# PRPF38A – Pre-mRNA-splicing factor 38A, Sus scrofa

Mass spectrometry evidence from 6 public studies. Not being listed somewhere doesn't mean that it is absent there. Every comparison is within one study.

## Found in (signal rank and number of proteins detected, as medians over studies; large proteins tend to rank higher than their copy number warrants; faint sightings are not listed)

- pancreatic ductal organoids [#1900 of 8300 (1 study)]
- pancreas [#2600 of 6500 (2 studies, 2500 to 2800)]
- endometrium [#2800 of 5100 (1 study)]
- granulosa cells [#2200 of 3100 (1 study)]
- liver [#3100 of 5600 (1 study)]